## Akkermansia muciniphila Amuc_1608 (NADH-quinone oxidoreductase subunit J)

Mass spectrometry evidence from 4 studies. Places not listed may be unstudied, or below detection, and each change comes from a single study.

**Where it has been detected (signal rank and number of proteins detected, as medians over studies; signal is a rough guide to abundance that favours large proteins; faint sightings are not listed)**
• cultured cells; no. 450 of 710 (3 studies, 170 to 640)
• feces (Mus musculus with Bacteroides caecimuris with Akkermansia muciniphila); no. 2100 of 3900 (1 study)

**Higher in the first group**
• feces of gnotobiotic mice colonized with Bacteroides caecimuris | added Akkermansia muciniphila vs Bacteroides caecimuris alone, in control mice | quantified only in wild type, +Akkermansia (n=6)
• feces of gnotobiotic mice colonized with Bacteroides caecimuris | added Akkermansia muciniphila vs Bacteroides caecimuris alone, in Hsp60-deleted mice | quantified only in Hsp60 deletion, +Akkermansia (n=6)